Peripheral benzodiazepine receptor (Q13850), Homo sapiens

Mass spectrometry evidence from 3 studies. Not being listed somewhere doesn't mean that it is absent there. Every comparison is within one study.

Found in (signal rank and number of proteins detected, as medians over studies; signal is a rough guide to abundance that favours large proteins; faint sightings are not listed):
gingival fibroblasts (Homo sapiens with Human alphaherpesvirus 1); rank 360 of 5200 (1 study)
craniopharyngioma; rank 1000 of 5300 (1 study)
blood platelets; rank 950 of 4100 (1 study)